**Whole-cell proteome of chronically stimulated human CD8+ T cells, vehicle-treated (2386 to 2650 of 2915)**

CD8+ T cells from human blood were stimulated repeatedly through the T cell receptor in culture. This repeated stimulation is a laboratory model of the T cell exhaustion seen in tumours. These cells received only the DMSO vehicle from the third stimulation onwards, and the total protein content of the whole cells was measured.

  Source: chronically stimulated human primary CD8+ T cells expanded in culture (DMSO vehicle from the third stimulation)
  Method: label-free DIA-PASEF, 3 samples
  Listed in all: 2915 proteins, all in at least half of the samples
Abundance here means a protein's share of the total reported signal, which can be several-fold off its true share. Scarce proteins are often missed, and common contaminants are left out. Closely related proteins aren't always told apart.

| symbol | accession | share (ppm) |
| --- | --- | --- |
| PRKCH | P24723 | 48 |
| ASCC3 | Q8N3C0 | 48 |
| SRP9 | P49458 | 48 |
| SH3GLB1 | Q9Y371 | 48 |
| PPIL3 | Q9H2H8 | 48 |
| C2CD5 | Q86YS7 | 48 |
| PRPF3 | O43395 | 48 |
| NOP9 | Q86U38 | 48 |
| GNPDA2 | Q8TDQ7 | 48 |
| NEK7 | Q8TDX7 | 48 |
| PTPRJ | Q12913 | 48 |
| LARP7 | Q4G0J3 | 47 |
| INTS3 | Q68E01 | 47 |
| GGT3P/GGT1/GGT2P | A6NGU5 | 47 |
| HEATR1 | Q9H583 | 47 |
| APOL3 | O95236 | 47 |
| PUS7 | Q96PZ0 | 47 |
| SFXN2 | Q96NB2 | 47 |
| GLTP | Q9NZD2 | 47 |
| PDPR | Q8NCN5 | 47 |
| SLC38A2 | Q96QD8 | 47 |
| UBXN4 | Q92575 | 47 |
| AK6 | Q9Y3D8 | 47 |
| ANKFY1 | Q9P2R3 | 47 |
| TBC1D13 | Q9NVG8 | 47 |
| COQ6 | Q9Y2Z9 | 47 |
| MIA3 | Q5JRA6 | 47 |
| ANAPC1 | Q9H1A4 | 47 |
| STRN | O43815 | 47 |
| ADAM10 | O14672 | 47 |
| EPB41L2 | O43491 | 47 |
| HLA-H | P01893 | 47 |
| MRPS34 | P82930 | 47 |
| BIN2 | Q9UBW5 | 47 |
| USP8 | P40818 | 47 |
| YTHDF3 | Q7Z739 | 47 |
| DPH5 | Q9H2P9 | 47 |
| LTV1 | Q96GA3 | 47 |
| TRAFD1 | O14545 | 47 |
| REPS1 | Q96D71 | 47 |
| CLINT1 | Q14677 | 47 |
| GNL2 | Q13823 | 46 |
| CYB5A | P00167 | 46 |
| GPKOW | Q92917 | 46 |
| ACSL1 | P33121 | 46 |
| NDUFB5 | O43674 | 46 |
| MRI1 | Q9BV20 | 46 |
| PPM1B | O75688 | 46 |
| ADPGK | Q9BRR6 | 46 |
| TRIM22 | Q8IYM9 | 46 |
| MICAL1 | Q8TDZ2 | 46 |
| RIOX1 | Q9H6W3 | 46 |
| RELA | Q04206 | 46 |
| WDR3 | Q9UNX4 | 46 |
| MYCBP | Q99417 | 46 |
| GPT2 | Q8TD30 | 46 |
| USP4 | Q13107 | 45 |
| SARS2 | Q9NP81 | 45 |
| DUSP12 | Q9UNI6 | 45 |
| GLUL | P15104 | 45 |
| CD58 | P19256 | 45 |
| SMNDC1 | O75940 | 45 |
| GINS4 | Q9BRT9 | 45 |
| PARP1 | P09874 | 45 |
| APBB1IP | Q7Z5R6 | 45 |
| TRPV2 | Q9Y5S1 | 45 |
| BPNT2 | Q9NX62 | 45 |
| PPCS | Q9HAB8 | 45 |
| PARP9 | Q8IXQ6 | 45 |
| CDK9 | P50750 | 45 |
| MRPL21 | Q7Z2W9 | 45 |
| TGOLN2 | O43493 | 44 |
| TRAC | P01848 | 44 |
| TKFC | Q3LXA3 | 44 |
| CORO1C | Q9ULV4 | 44 |
| NDUFS5 | O43920 | 44 |
| NENF | Q9UMX5 | 44 |
| CXCR4 | P61073 | 44 |
| WRNIP1 | Q96S55 | 44 |
| ABCC1 | P33527 | 44 |
| RETREG3 | Q86VR2 | 44 |
| BRK1 | Q8WUW1 | 44 |
| CSTB | P04080 | 44 |
| TACO1 | Q9BSH4 | 44 |
| RNF20 | Q5VTR2 | 44 |
| EBNA1BP2 | Q99848 | 44 |
| HARS2 | P49590 | 44 |
| NUDT16L1 | Q9BRJ7 | 44 |
| HERC4 | Q5GLZ8 | 43 |
| NOTCH1 | P46531 | 43 |
| COX7A2L | O14548 | 43 |
| CPSF2 | Q9P2I0 | 43 |
| UBE2T | Q9NPD8 | 43 |
| SF3B4 | Q15427 | 43 |
| BCS1L | Q9Y276 | 43 |
| SENP3 | Q9H4L4 | 43 |
| SETD3 | Q86TU7 | 43 |
| EML2 | O95834 | 43 |
| ASAH1 | Q13510 | 43 |
| FUBP3 | Q96I24 | 43 |
| COMTD1 | Q86VU5 | 43 |
| SNX3 | O60493 | 43 |
| PEX14 | O75381 | 43 |
| ACAD9 | Q9H845 | 43 |
| XRCC4 | Q13426 | 43 |
| BROX | Q5VW32 | 43 |
| TRMT61A | Q96FX7 | 43 |
| UBQLN2 | Q9UHD9 | 43 |
| FRYL | O94915 | 42 |
| ACSL5 | Q9ULC5 | 42 |
| SMPD4 | Q9NXE4 | 42 |
| UBASH3B | Q8TF42 | 42 |
| MRPS28 | Q9Y2Q9 | 42 |
| LUC7L | Q9NQ29 | 42 |
| SERPINH1 | P50454 | 42 |
| TTC4 | O95801 | 42 |
| PRMT3 | O60678 | 42 |
| USP24 | Q9UPU5 | 42 |
| MRPL15 | Q9P015 | 42 |
| AGO2 | Q9UKV8 | 42 |
| FANCI | Q9NVI1 | 42 |
| WBP4 | O75554 | 42 |
| DCAKD | Q8WVC6 | 42 |
| HDHD2 | Q9H0R4 | 42 |
| RABGAP1 | Q9Y3P9 | 42 |
| WDR36 | Q8NI36 | 42 |
| ARHGAP45 | Q92619 | 42 |
| GTF3C4 | Q9UKN8 | 42 |
| LMNB2 | Q03252 | 41 |
| AKT2 | P31751 | 41 |
| EIF2D | P41214 | 41 |
| MPP1 | Q00013 | 41 |
| FAM91A1 | Q658Y4 | 41 |
| RAB3GAP1 | Q15042 | 41 |
| THG1L | Q9NWX6 | 41 |
| VAMP8 | Q9BV40 | 41 |
| PRXL2A | Q9BRX8 | 41 |
| IVNS1ABP | Q9Y6Y0 | 41 |
| RPS6KA5 | O75582 | 41 |
| PNPLA6 | Q8IY17 | 41 |
| PRPF38A | Q8NAV1 | 41 |
| NAPG | Q99747 | 41 |
| AHCYL1 | O43865 | 41 |
| PLEKHA2 | Q9HB19 | 41 |
| PRRC2A | P48634 | 41 |
| SRRM1 | Q8IYB3 | 41 |
| CCDC51 | Q96ER9 | 41 |
| RBM5 | P52756 | 41 |
| DTX3L | Q8TDB6 | 41 |
| PRKAB1 | Q9Y478 | 41 |
| CDC73 | Q6P1J9 | 41 |
| MRPL46 | Q9H2W6 | 41 |
| GOLGA2 | Q08379 | 41 |
| AKT1 | P31749 | 41 |
| HECTD3 | Q5T447 | 40 |
| HNRNPLL | Q8WVV9 | 40 |
| TP53BP1 | Q12888 | 40 |
| LANCL1 | O43813 | 40 |
| MTOR | P42345 | 40 |
| CWC22 | Q9HCG8 | 40 |
| CHTOP | Q9Y3Y2 | 40 |
| HDHD5 | Q9BXW7 | 40 |
| NDUFB7 | P17568 | 40 |
| TLE5 | Q08117 | 40 |
| MT-CO1 | P00395 | 40 |
| FNTB | P49356 | 40 |
| P3H1 | Q32P28 | 40 |
| RFC3 | P40938 | 40 |
| NELFA | Q9H3P2 | 40 |
| TMED3 | Q9Y3Q3 | 40 |
| TOR1AIP2 | Q8NFQ8 | 40 |
| OPTN | Q96CV9 | 40 |
| PAK1 | Q13153 | 40 |
| OXA1L | Q15070 | 40 |
| SGTB | Q96EQ0 | 39 |
| CNOT10 | Q9H9A5 | 39 |
| UGDH | O60701 | 39 |
| PLD3 | Q8IV08 | 39 |
| SART1 | O43290 | 39 |
| PICALM | Q13492 | 39 |
| NFKBIE | O00221 | 39 |
| USP39 | Q53GS9 | 39 |
| TMEM214 | Q6NUQ4 | 39 |
| TRMT6 | Q9UJA5 | 39 |
| EML4 | Q9HC35 | 39 |
| IPO11 | Q9UI26 | 39 |
| MYD88 | Q99836 | 39 |
| ALDH16A1 | Q8IZ83 | 39 |
| SMARCAD1 | Q9H4L7 | 39 |
| SUMO1P1/SUMO1 | G2XKQ0 | 39 |
| RAB43 | Q86YS6 | 38 |
| EMB | Q6PCB8 | 38 |
| NOL11 | Q9H8H0 | 38 |
| MRM3 | Q9HC36 | 38 |
| PPM1A | P35813 | 38 |
| MRPS31 | Q92665 | 38 |
| WDR54 | Q9H977 | 38 |
| PCYT2 | Q99447 | 38 |
| CHMP5 | Q9NZZ3 | 38 |
| BLVRB | P30043 | 38 |
| POLR1A | O95602 | 38 |
| NBAS | A2RRP1 | 38 |
| PDCD11 | Q14690 | 38 |
| JUP | P14923 | 38 |
| LGALS8 | O00214 | 38 |
| MTCH1 | Q9NZJ7 | 38 |
| MRPL3 | P09001 | 38 |
| NFASC | O94856 | 38 |
| SUZ12 | Q15022 | 38 |
| COPS7A | Q9UBW8 | 38 |
| ZFR | Q96KR1 | 38 |
| BCAP29 | Q9UHQ4 | 38 |
| UBA7 | P41226 | 37 |
| FUCA2 | Q9BTY2 | 37 |
| COMMD4 | Q9H0A8 | 37 |
| YARS2 | Q9Y2Z4 | 37 |
| HEXIM1 | O94992 | 37 |
| WDR70 | Q9NW82 | 37 |
| PARP14 | Q460N5 | 37 |
| RNF181 | Q9P0P0 | 37 |
| EPS15L1 | Q9UBC2 | 37 |
| SCYL3 | Q8IZE3 | 37 |
| RBM22 | Q9NW64 | 37 |
| ATP6V1C1 | P21283 | 37 |
| NAGA | P17050 | 37 |
| SIN3A | Q96ST3 | 37 |
| OSBPL9 | Q96SU4 | 37 |
| CLPB | Q9H078 | 37 |
| MRPL43 | Q8N983 | 37 |
| VPS18 | Q9P253 | 37 |
| ZC3H4 | Q9UPT8 | 37 |
| SYNRG | Q9UMZ2 | 37 |
| SH3GL1 | Q99961 | 37 |
| DNAJC3 | Q13217 | 36 |
| CHAMP1 | Q96JM3 | 36 |
| MTPN | P58546 | 36 |
| TIGAR | Q9NQ88 | 36 |
| CYP51A1 | Q16850 | 36 |
| PYCR1 | P32322 | 36 |
| UBE2L6 | O14933 | 36 |
| SP110 | Q9HB58 | 36 |
| DCAF7 | P61962 | 36 |
| CDKN2AIP | Q9NXV6 | 36 |
| CERT1 | Q9Y5P4 | 36 |
| HACL1 | Q9UJ83 | 36 |
| DNAJC9 | Q8WXX5 | 36 |
| STRIP1 | Q5VSL9 | 36 |
| MDP1 | Q86V88 | 36 |
| KEAP1 | Q14145 | 35 |
| KNTC1 | P50748 | 35 |
| NIFK | Q9BYG3 | 35 |
| TRAPPC8 | Q9Y2L5 | 35 |
| STAT5B | P51692 | 35 |
| PCBD1 | P61457 | 35 |
| GIMAP1 | Q8WWP7 | 35 |
| MYO1E | Q12965 | 35 |
| PPAN | Q9NQ55 | 35 |
| VCPIP1 | Q96JH7 | 35 |
| ANAPC4 | Q9UJX5 | 35 |
| ALAD | P13716 | 35 |
| ATG5 | Q9H1Y0 | 35 |
| COQ9 | O75208 | 35 |
| FTH1 | P02794 | 35 |
| SAAL1 | Q96ER3 | 35 |
| ADD1 | P35611 | 35 |